== Chlamydomonas reinhardtii Flagellar associated protein (CHLRE_02g080150v5) ==

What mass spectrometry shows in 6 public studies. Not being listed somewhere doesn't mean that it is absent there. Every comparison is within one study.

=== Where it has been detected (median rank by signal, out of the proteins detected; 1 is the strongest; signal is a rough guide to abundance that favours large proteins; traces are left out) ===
  cultured cells: #1900 of 6200 (4 studies, 1300 to 2500)

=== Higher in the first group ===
  high light for 24 h vs normal light — Chlamydomonas reinhardtii cells grown photoautotrophically in TP medium (strains CC-124, CC-125 and CC-4375 IFT46::YFP) — quantified only in high light (n=12)
  very low CO2 (24 h) vs high CO2, in wild type — Chlamydomonas reinhardtii CC-4349 cells grown photoautotrophically — 2.6x (n=6)